PBANKA_0701900, GPI-anchored micronemal antigen, putative, Plasmodium berghei

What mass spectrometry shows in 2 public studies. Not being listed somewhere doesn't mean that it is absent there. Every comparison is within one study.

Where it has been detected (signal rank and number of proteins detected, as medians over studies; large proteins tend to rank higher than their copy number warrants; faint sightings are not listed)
salivary gland (Anopheles gambiae with Plasmodium berghei) — no. 840 of 3000 (1 study)
schizonts — no. 1100 of 1800 (1 study)

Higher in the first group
Plasmodium berghei infection vs uninfected [salivary glands of adult female Anopheles gambiae mosquitoes]: quantified only in P. berghei infected (n=3)